**Homo sapiens BCL9L, B-cell CLL/lymphoma 9-like protein (entries 1 to 223 of 446)**

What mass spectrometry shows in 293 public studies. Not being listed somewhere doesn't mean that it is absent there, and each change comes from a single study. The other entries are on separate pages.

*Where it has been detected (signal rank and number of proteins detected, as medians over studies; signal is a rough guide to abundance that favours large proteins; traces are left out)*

- ABC-1 cells — rank 1000 of 3300 (1 study)
- chorionic villi — rank 740 of 1500 (1 study)
- D283 Med cells — rank 2000 of 9600 (1 study)
- SNU-C5 cells — rank 1800 of 8000 (1 study)
- SNU-C5 cells (Homo sapiens with Escherichia coli) — rank 2000 of 9100 (1 study)
- iPSC-derived neural stem cells (Homo sapiens with Zika virus) — rank 830 of 1500 (1 study)
- MCF7 and T47D cells — rank 1900 of 7400 (1 study)
- DKFZ-BT40 cells — rank 1700 of 5600 (1 study)
- testis — rank 1000 of 2000 (1 study)
- iPSC-derived retinal pigment epithelium — rank 2100 of 7600 (1 study)
- BE(2)-C cells — rank 2100 of 7400 (1 study)
- fibroblasts (Homo sapiens with Murine respirovirus) — rank 2200 of 7300 (1 study)
- mesangial cells — rank 2100 of 6800 (1 study)
- DKFZ-BT66 cells — rank 2000 of 5700 (1 study)
- giant cell tumor of bone cells — rank 2200 of 7000 (1 study)
- iPSC-derived neural stem cells — rank 1000 of 1500 (1 study)
- RC-K8 cells — rank 2400 of 7800 (1 study)
- colon cancer cells — rank 2100 of 6100 (1 study)
- BeWo b30 cells — rank 1700 of 4000 (1 study)
- LM3 cells — rank 2000 of 5300 (1 study)
- 1321N1 cells — rank 3000 of 11000 (1 study)
- prostate cancer cells — rank 2700 of 8400 (2 studies, 1500 to 3900)
- 1BR3-hTERT cells — rank 2600 of 7400 (1 study)
- BT-20 cells — rank 2700 of 8100 (1 study)
- AsPC-1 cells — rank 2500 of 6700 (1 study)
- SU.86.86 cells — rank 2900 of 7900 (1 study)
- A549 cells (Homo sapiens with Simian adenovirus Y25 with Severe acute respiratory syndrome coronavirus 2) — rank 2600 of 6400 (1 study)
- ovarian clear cell carcinoma cells — rank 2600 of 6100 (1 study)
- MFM223 and MDA-MB-231 cells — rank 2800 of 6900 (1 study)
- EBC-1 cells — rank 2400 of 5000 (2 studies, 1100 to 3600)
- HPAC cells — rank 2600 of 6100 (1 study)
- Panc 10.05 cells — rank 2500 of 5500 (1 study)
- SUM159PT cells — rank 2800 of 6800 (2 studies, 1700 to 3900)
- pancreatic cancer cell lines — rank 2000 of 3500 (1 study)
- Caco-2 cells — rank 2800 of 6800 (3 studies, 1600 to 3100)
- cancer cell lines — rank 2900 of 6900 (2 studies, 1800 to 3900)
- NCI-H1568 cells — rank 2900 of 7200 (1 study)
- low-grade serous ovarian carcinoma cell lines — rank 2600 of 5500 (1 study)
- bone marrow mesenchymal stem cells — rank 3000 of 7100 (1 study)
- MD55A3 cells — rank 3200 of 7700 (1 study)
- SCC-25 cells — rank 2100 of 3300 (1 study)
- SW1990 cells — rank 3100 of 7000 (1 study)
- osteosarcoma cells — rank 3100 of 7100 (1 study)
- HFFF-TERT fibroblasts (Homo sapiens with human cytomegalovirus) — rank 2800 of 5800 (1 study)
- 22Rv1 cells — rank 2900 of 6000 (3 studies, 1400 to 3800)
- MCF-7 cells — rank 3100 of 6900 (15 studies, middle half 2800 to 3700)
- SW480 cells — rank 3200 of 7400 (6 studies, 2700 to 5000)
- K029A cells — rank 3000 of 6300 (1 study)
- ARPE-19 cells — rank 3500 of 8300 (1 study)
- PANC-1 cells — rank 3300 of 7200 (4 studies, 2300 to 4000)
- A549 cells — rank 3300 of 7400 (14 studies, middle half 3000 to 4000)
- HCT116 cells — rank 3300 of 7100 (12 studies, middle half 2900 to 3600)
- MDA-MB-468 cells — rank 3200 of 6700 (3 studies, 2700 to 3700)
- SK-OV-3 cells — rank 2500 of 3900 (1 study)
- kidney tubular epithelial cells — rank 3800 of 9200 (1 study)
- A549 cells (Homo sapiens with Influenza A virus) — rank 3700 of 8600 (3 studies, 3400 to 3900)
- memory T cells — rank 3000 of 5500 (1 study)
- urothelial cells (Homo sapiens with BK polyomavirus) — rank 3500 of 7500 (1 study)
- LM2 cells — rank 3500 of 7400 (1 study)
- SNU-423 cells — rank 3300 of 6600 (1 study)
- CD4+CCR6+ T cells — rank 2900 of 5000 (1 study)
- osteoblasts — rank 3500 of 7100 (1 study)
- naive T cells — rank 3000 of 5400 (1 study)
- HaCaT cells — rank 3800 of 8400 (3 studies, 3700 to 5100)
- urothelial cells — rank 3600 of 7500 (1 study)
- 2-cell embryo — rank 3200 of 6100 (1 study)
- EGI-1 cells — rank 3200 of 5800 (1 study)
- Calu-3 cells (Homo sapiens with Severe acute respiratory syndrome coronavirus 2) — rank 3600 of 7400 (3 studies, 3300 to 5200)
- trophectoderm-like cells — rank 3900 of 8600 (1 study)
- hTERT RPE-1 cells — rank 3800 of 7800 (2 studies, 2900 to 4600)
- EA.hy926 cells — rank 3800 of 7900 (2 studies, 3600 to 4000)
- MCF10A cells — rank 3700 of 7300 (4 studies, 3100 to 5600)
- SW620 cells — rank 3500 of 6800 (3 studies, 3100 to 3700)
- A549-hACE2 cells (Homo sapiens with Severe acute respiratory syndrome coronavirus 2) — rank 3600 of 6700 (1 study)
- A549-ACE2 cells (Homo sapiens with Severe acute respiratory syndrome coronavirus 2) — rank 3400 of 6000 (2 studies, 2800 to 4000)
- A549-hACE2 cells — rank 3600 of 6700 (1 study)
- U2OS cells — rank 3800 of 7600 (7 studies, 2700 to 5200)
- A549-ACE2 cells — rank 3400 of 6000 (2 studies, 2900 to 3900)
- A549-ACE2 cells (Homo sapiens with Severe acute respiratory syndrome-related coronavirus) — rank 3000 of 4800 (1 study)
- Caco-2 cells (Homo sapiens with Severe acute respiratory syndrome coronavirus 2) — rank 3100 of 4900 (3 studies, 2900 to 3300)
- HBEC3-KT cells — rank 3000 of 4600 (1 study)
- MDA-MB-231 cells — rank 3600 of 6600 (11 studies, middle half 3200 to 4300)
- granulosa cells — rank 3400 of 5700 (1 study)
- head and neck squamous cell carcinoma tumor — rank 4300 of 9200 (1 study)
- aortic smooth muscle cells — rank 3200 of 5300 (1 study)
- VL-17A cells — rank 3500 of 6100 (1 study)
- K562 cells — rank 4100 of 8100 (3 studies, 2700 to 5400)
- A375 cells — rank 3900 of 7400 (6 studies, 2100 to 5500)
- MRC-5 cells (Homo sapiens with Simian adenovirus Y25 with Severe acute respiratory syndrome coronavirus 2) — rank 3500 of 5900 (1 study)
- OVCAR-8 cells — rank 3700 of 6600 (1 study)
- Hs 578T cells — rank 3400 of 5500 (1 study)
- dermal fibroblasts — rank 3500 of 5800 (2 studies, 3300 to 3800)
- pancreatic cancer cells — rank 3700 of 6300 (1 study)
- PC-3 cells — rank 4000 of 7500 (4 studies, 2300 to 4600)
- BJ-5ta cells — rank 3700 of 6400 (1 study)
- DU145 cells — rank 3700 of 6200 (2 studies, 3500 to 3800)
- embryonic stem cells — rank 4200 of 8100 (4 studies, 3400 to 4900)
- MIA PaCa-2 cells — rank 3700 of 6100 (3 studies, 3300 to 4700)
- peripheral blood mononuclear cells — rank 3600 of 5900 (1 study)
- foreskin fibroblasts — rank 4000 of 7200 (1 study)
- MRC-5 cells — rank 3600 of 5900 (1 study)
- luminal progenitor cells — rank 3600 of 5800 (1 study)
- LS1034 cells — rank 4200 of 7900 (1 study)
- mesenchymal stem cells — rank 3900 of 6900 (2 studies, 2900 to 4900)
- embryoid bodies — rank 4000 of 7200 (1 study)
- bronchial epithelial cells (Homo sapiens with Severe acute respiratory syndrome-related coronavirus) — rank 3500 of 5400 (1 study)
- T47D cells — rank 3800 of 6400 (2 studies, 3600 to 4000)
- pericytes (Homo sapiens with Severe acute respiratory syndrome coronavirus 2) — rank 3900 of 6500 (1 study)
- SEM cells — rank 4300 of 8100 (1 study)
- T cells — rank 3500 of 5400 (1 study)
- H441 cells — rank 4300 of 7700 (2 studies, 4100 to 4400)
- OE33 cells — rank 3600 of 5500 (1 study)
- HT-1080 cells — rank 4500 of 8500 (2 studies, 4200 to 4700)
- Calu-3 cells — rank 4200 of 7400 (2 studies, 3200 to 5100)
- tumor — rank 3800 of 6200 (1 study)
- RCC4 cells — rank 3900 of 6300 (1 study)
- HaCaT cells (Homo sapiens with Human alphaherpesvirus 1) — rank 3700 of 5800 (1 study)
- cholangiocytes — rank 4200 of 7500 (1 study)
- pericytes (Homo sapiens with Human immunodeficiency virus 1 with Severe acute respiratory syndrome coronavirus 2) — rank 4000 of 6500 (1 study)
- GAMG cells — rank 4200 of 7400 (1 study)
- tumor pericytes — rank 3700 of 5600 (1 study)
- BT-549 cells — rank 4200 of 7200 (2 studies, 3900 to 4500)
- Huh7 cells — rank 4600 of 8500 (4 studies, 4100 to 6200)
- adrenal gland — rank 4100 of 6900 (2 studies, 3600 to 4700)
- A549 cells (Homo sapiens with Influenza B virus) — rank 3600 of 5300 (1 study)
- cerebral organoids — rank 3900 of 6100 (1 study)
- LNCaP cells — rank 4700 of 8800 (1 study)
- Hep3B2.1-7 cells — rank 4000 of 6600 (1 study)
- TIG-3 cells — rank 4200 of 6700 (1 study)
- HFFF-TERT fibroblasts (Homo sapiens with Human betaherpesvirus 5) — rank 4300 of 7000 (2 studies, 3900 to 4700)
- hESC-derived organoids — rank 4300 of 7200 (1 study)
- iPSC-derived neural cells — rank 4700 of 8300 (1 study)
- BT-474 cells — rank 4700 of 8000 (2 studies, 4100 to 5200)
- LNCaP AI cells — rank 4300 of 6700 (1 study)
- SKOV3-IP1 cells — rank 4200 of 6300 (1 study)
- KYSE-270 cells — rank 4800 of 8300 (1 study)
- HEK293 cells — rank 5500 of 11000 (1 study)
- glioblastoma cells — rank 4900 of 8700 (2 studies, 4600 to 5300)
- cancer-associated fibroblasts — rank 4200 of 6400 (1 study)
- melanoma cells — rank 4600 of 7400 (1 study)
- lung adenocarcinoma cells — rank 4500 of 7100 (2 studies, 3900 to 5100)
- NCI-H292 cells — rank 4100 of 6000 (1 study)
- ovarian tumor — rank 4800 of 8100 (2 studies, 4700 to 5000)
- A-498 cells — rank 4600 of 7400 (1 study)
- HepG2 cells — rank 4700 of 7700 (2 studies, 4500 to 4900)
- SK-MEL-28 cells — rank 5600 of 11000 (1 study)
- iPSC-derived neuronal cells — rank 4700 of 7600 (1 study)
- Ramos cells — rank 4500 of 6700 (2 studies, 4200 to 4700)
- A2780 cells — rank 4800 of 7600 (2 studies, 4100 to 5400)
- colon organoids — rank 4800 of 7500 (1 study)
- renal proximal tubular epithelial cells — rank 4800 of 7500 (1 study)
- gastric cancer cell lines — rank 4800 of 7500 (1 study)
- renal proximal tubular epithelial cells (Homo sapiens with BK polyomavirus) — rank 4800 of 7500 (1 study)
- HT-29 cells — rank 5300 of 9100 (3 studies, 2400 to 5500)
- lentoid bodies — rank 5200 of 8700 (1 study)
- kidney endothelial cells — rank 5200 of 8500 (1 study)
- HMC3 cells — rank 5000 of 8100 (2 studies, 5000 to 5100)
- medulloblastoma — rank 5100 of 8200 (1 study)
- endothelial colony forming cells — rank 5100 of 8300 (1 study)
- medulloblastoma tumor — rank 5100 of 8300 (1 study)
- lung endothelial cells — rank 5200 of 8500 (1 study)
- OV81.2 cells — rank 4800 of 7200 (1 study)
- NALM-6 cells — rank 5100 of 8100 (1 study)
- DLD-1 cells — rank 5500 of 9300 (2 studies, 5300 to 5700)
- induced pluripotent stem cells — rank 5100 of 7900 (6 studies, 3100 to 5600)
- articular chondrocytes — rank 4900 of 7200 (1 study)
- aortic endothelial cells — rank 5400 of 8600 (1 study)
- HUVEC — rank 5300 of 8500 (1 study)
- prostate cancer organoids — rank 4900 of 7100 (1 study)
- brain endothelial cells — rank 5400 of 8500 (1 study)
- NCI-H1975 cells — rank 5200 of 7900 (1 study)
- SH-SY5Y cells — rank 5500 of 8400 (3 studies, 2100 to 6400)
- PSN1 cells — rank 5700 of 8900 (1 study)
- BLM cells — rank 5300 of 7700 (1 study)
- iPSC-derived cardiomyocytes — rank 5700 of 8800 (2 studies, 4500 to 6900)
- liver endothelial cells — rank 5600 of 8400 (1 study)
- valve interstitial cells — rank 5300 of 7600 (1 study)
- NCI-H2030 cells — rank 5400 of 7900 (1 study)
- LS180 cells — rank 6400 of 11000 (1 study)
- blood outgrowth endothelial cells — rank 5600 of 8300 (1 study)
- JJN-3 cells — rank 5700 of 8400 (1 study)
- cardiac endothelial cells — rank 5800 of 8400 (1 study)
- Mast97 cells — rank 5900 of 8700 (1 study)
- Merkel cell carcinoma xenograft tumor (Homo sapiens with Mus musculus) — rank 7000 of 11000 (1 study)
- colorectal tumor — rank 6900 of 10000 (1 study)

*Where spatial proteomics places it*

- nucleus — U2OS cells, NCI-H1568 cells, NCI-H1975 cells, NCI-H2009 cells, NCI-H727 cells, liver, SGBS preadipocytes

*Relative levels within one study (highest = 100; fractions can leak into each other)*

- urinary tract cancer cells 100, stomach cancer cell lines 92, pancreas cancer cell lines 89, upper aerodigestive tract cancer cell lines 85, down to haematopoietic and lymphoid cancer cell lines 36
- HT-29 cells 100, induced pluripotent stem cells 66, RKO cells 7
- SEM cells 100, SUP-B15 cells 92, MHH-CALL-4 cells 78, RCH-ACV cells 77, down to HPB-ALL cells 23
- SU.86.86 cells 100, KYSE-270 cells 29
- AsPC-1 cells 100, PANC-1 cells 96, Panc 10.05 cells 88, HPAC cells 83, down to MIA PaCa-2 cells 36
- fractions of neural stem cells: whole 100, cytosol 97, nucleus 28

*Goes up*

- doxycycline-induced EWSR1-FLI1 knockdown vs untreated — human A673 Ewing sarcoma cells with doxycycline-inducible EWSR1-FLI1 shRNA — 5.4x (n=3)
- TNFa-mix vs untreated — human Caco-2 cells — 1.7x (n=6)
- FBL knockdown vs scrambled control, 96 h — cultured human cells — 1.3x (n=3)
- chronic heat stress 39 °C for 4 days vs 37 °C, Hsp90α knockout — human HEK293T cells — 1.6x (n=3)
- MG132 (from 2 h after infection) vs no MG132, in vaccinia virus infection at 12 h — human HFFF-TERT fibroblasts — 1.3x (n=3)
- passage 0 vs day 17 of differentiation — human induced pluripotent stem cells differentiated into keratinocytes in culture — 1.8x (n=5)
- day 4 of differentiation vs day 0 iPSCs — human Ff-I01 iPSCs differentiated into hepatocyte-like cells in 2D culture — 1.5x (n=2)
- day 11 of differentiation vs day 0 iPSCs — human Ff-I01 iPSCs differentiated into hepatocyte-like cells in 2D culture — 1.7x (n=3)
- day 13 of differentiation vs day 0 iPSCs — human Ff-I01 iPSCs differentiated into hepatocyte-like cells in 2D culture — 1.4x (n=3)
- erdafitinib-resistant vs parental — human JMSU1 bladder cancer cells — 1.5x (n=3)
- chronic BRAF-inhibitor resistant vs parental, both DMSO-treated — human K029A melanoma cells — 5.9x (n=3)
- 100 nM CG-428 (2 h) vs DMSO — human KM-12 colorectal cancer cells — 1.5x (n=3)
- FGF2 (24 h) vs control — human MCF-7 breast cancer cells — 1.9x (n=3)
- 3T3-L1A-derived extracellular vesicles (2 µg/ml, 48 h) vs untreated — human MCF-7 breast cancer cells — 2x (n=9)
- hydroxychloroquine vs water control — human MIA PaCa-2 pancreatic cancer cells — quantified only in HCQ (n=3)
- 5 uM brequinar (7 days) vs DMSO — human PaTu-8902 pancreatic cancer cells — 1.7x (n=3)
- 12 h after enzymatic dissociation vs undissociated monolayer — human induced pluripotent stem cell-derived retinal pigment epithelium monolayers — 1.9x (n=3)
- 48 h after enzymatic dissociation vs undissociated monolayer — human induced pluripotent stem cell-derived retinal pigment epithelium monolayers — 1.3x (n=3)
- differentiated vs undifferentiated, wild type — human SH-SY5Y neuroblastoma cells — 3.1x (n=3)
- 10-fold excess cysteine vs complete medium (24 h) — human SKBR3 cells — 1.5x (n=3)
- laminar shear stress vs static — human umbilical vein endothelial cells (HUVEC) cultured under flow or static conditions — 1.6x (n=4)

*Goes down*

- 22Rv1 prostate cancer cells vs benign RWPE-1 cells, both in MEM — human 22Rv1 prostate cancer cells vs human RWPE-1 benign prostate epithelial cells — 2.2x (n=3)
- osteogenic induction for 14 days vs growth medium (day 0), mock control cells — human ASC/TERT1 adipose-derived mesenchymal stem cells carrying an empty vector — 1.7x (n=3)
- EBV infection (2 days) vs uninfected — primary B cells isolated from human peripheral blood and cultured — 1.8x (n=3)
- EBV infection (4 days) vs uninfected — primary B cells isolated from human peripheral blood and cultured — 2x (n=3)
- EBV infection (7 days) vs uninfected — primary B cells isolated from human peripheral blood and cultured — 1.8x (n=3)
- EBV infection (14 days) vs uninfected — primary B cells isolated from human peripheral blood and cultured — 2.4x (n=3)
- EBV infection (28 days) vs uninfected — primary B cells isolated from human peripheral blood and cultured — 3.3x (n=3)
- BT-549 triple-negative breast cancer cells vs non-tumorigenic MCF-10A cells — human BT-549 breast cancer cells vs human MCF-10A breast epithelial cells — 2.5x (n=9)
- cortical organoids (IDMA medium) vs undifferentiated iPSCs — 10-week cortical organoids differentiated from human induced pluripotent stem cells vs human induced pluripotent stem cells (UCLiOO017-A-1 line) — 4x (n=3)
- rosiglitazone vs solvent control — adipocytes differentiated in culture from stromal vascular fraction cells of human subcutaneous adipose tissue — 1.5x (n=7)